== ARBP, Attachment region binding protein, Gallus gallus ==

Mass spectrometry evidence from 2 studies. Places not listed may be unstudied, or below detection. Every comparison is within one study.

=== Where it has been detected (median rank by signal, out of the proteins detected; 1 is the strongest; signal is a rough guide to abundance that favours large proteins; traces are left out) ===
- embryonic fibroblasts | no. 1100 of 2300 (1 study)
- chondrogenic micromass culture | no. 3300 of 5900 (1 study)

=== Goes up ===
- chondrogenic micromass cultures from chicken embryonic limb bud chondroprogenitor cells; day 15 vs day 1 of chondrogenic culture: 1.7× (n=3)